RPL8C Large ribosomal subunit protein uL2x, Arabidopsis thaliana

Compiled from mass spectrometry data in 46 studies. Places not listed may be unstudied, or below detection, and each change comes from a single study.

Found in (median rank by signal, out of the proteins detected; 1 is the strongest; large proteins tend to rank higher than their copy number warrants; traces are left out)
- seed — rank 170 of 4600 (2 studies, 130 to 210)
- embryo — rank 130 of 1900 (1 study)
- seedling (Arabidopsis thaliana with Actinacidiphila bryophytorum) — rank 150 of 2400 (1 study)
- seedling (Arabidopsis thaliana with Actinacidiphila cocklensis) — rank 180 of 2400 (1 study)
- mature pollen — rank 400 of 3700 (1 study)
- rosette — rank 400 of 2500 (3 studies, 390 to 3800)
- cell suspension culture — rank 1000 of 4800 (1 study)
- cultured cells — rank 970 of 3500 (3 studies, 760 to 1700)
- shoot — rank 1000 of 3700 (3 studies, 1000 to 1200)
- whole plant — rank 1200 of 4600 (5 studies, 860 to 2200)
- seedling — rank 1200 of 4200 (12 studies, middle half 650 to 1700)
- root — rank 1900 of 5700 (6 studies, 220 to 3700)
- leaf — rank 1900 of 3500 (4 studies, 1300 to 2400)

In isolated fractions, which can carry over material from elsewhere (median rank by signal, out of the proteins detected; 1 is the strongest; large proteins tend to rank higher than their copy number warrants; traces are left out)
- seed, monosomes — rank 120 of 6300 (1 study)
- seed, polysomes — rank 390 of 5300 (1 study)
- cultured cells, clathrin-coated vesicles — rank 370 of 3400 (1 study)
- leaf, thylakoid membranes — rank 290 of 2000 (1 study)
- inflorescence, nuclei-enriched extract — rank 490 of 3200 (1 study)
- root, plasma membrane — rank 610 of 4800 (1 study)
- leaf, membranes — rank 600 of 2600 (1 study)
- shoot, thylakoids — rank 700 of 2600 (1 study)
- cell suspension culture, soluble fraction — rank 1400 of 6000 (1 study)

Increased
- phosphate vs phosphate-starved, in Arabidopsis thaliana suspension cell cultures: 1.9× (n=4)
- phosphite vs phosphate-starved, in Arabidopsis thaliana suspension cell cultures: 1.6× (n=4)
- 8 h high light vs normal light, in leaves of 5-week-old Arabidopsis thaliana Col-0 plants: 2.1× (n=4)
- 8 h high light vs normal light, in deg1 mutant, in leaves of 5-week-old Arabidopsis thaliana Col-0 plants: 2.2× (n=4)
- 26 h vs 6 h after imbibition, in seeds of Arabidopsis thaliana Col-0: 1.8× (n=3)
- 48 h white light vs 0 h (etiolated), in whole seedlings of Arabidopsis thaliana Col-0 grown 3 days in the dark: 1.7× (n=3)

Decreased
- cold (5 °C, 7 days) at low light vs 20 °C at standard light, both with dexamethasone, in leaves of hydroponically grown Arabidopsis thaliana Col-0 wild-type plants: 2.9×
- Cvi-0 vs Col-0, imbibed seeds, monosomal fraction, in seeds of Arabidopsis thaliana accession Cvi-0 vs seeds of Arabidopsis thaliana accession Col-0: 7.4× (n=3)